PLB2 Lysophospholipase 2, Saccharomyces cerevisiae

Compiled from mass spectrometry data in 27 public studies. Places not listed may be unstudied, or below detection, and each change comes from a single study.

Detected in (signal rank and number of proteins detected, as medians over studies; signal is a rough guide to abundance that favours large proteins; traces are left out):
  cultured cells [#2000 of 3900 (22 studies, middle half 1800 to 2200)]

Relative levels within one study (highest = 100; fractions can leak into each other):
  fractions of cultured cells: ER membranes, Rtn1 immunoisolation 100, carbonate-washed membranes 56, whole 29, crude membranes 23
  fractions of cultured cells: 100 kDa filter retentate 100, 50 kDa filter retentate 35

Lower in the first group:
  tunicamycin (4 h) vs untreated — wild-type Saccharomyces cerevisiae cells grown in SCD medium — 2.4× (n=4)
  nitrogen limitation (C/N 30) vs carbon limitation — Saccharomyces cerevisiae chemostat cultures at dilution rate 0.2 per hour — 1.8× (n=2)
  nitrogen limitation (C/N 50) vs carbon limitation — Saccharomyces cerevisiae chemostat cultures at dilution rate 0.2 per hour — 2.8× (n=2)
  nitrogen limitation (C/N 115) vs carbon limitation — Saccharomyces cerevisiae chemostat cultures at dilution rate 0.2 per hour — 3.9× (n=2)
  two-compartment scale-down system with glucose gradients vs single well-mixed chemostat — glucose-limited chemostat cultures of Saccharomyces cerevisiae CEN.PK113-7D — 1.8× (n=18)
  Zeocin vs untreated, in wild-type cells — chromatin fraction of alpha-factor G1-arrested Saccharomyces cerevisiae cells — 1.8× (n=3)
  FAS2 promoter and 5' UTR swap vs wild type — baker's yeast cells — 1.6× (n=4)

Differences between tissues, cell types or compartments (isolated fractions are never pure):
  Elo3-isolated ER membranes vs whole cell lysate — Saccharomyces cerevisiae cells expressing Elo3 bait grown in SCD complete medium — 4.4× higher (n=3)
  Rtn1-isolated ER membranes vs whole cell lysate — Saccharomyces cerevisiae cells expressing Rtn1 bait grown in SCD complete medium — 3.8× higher (n=3)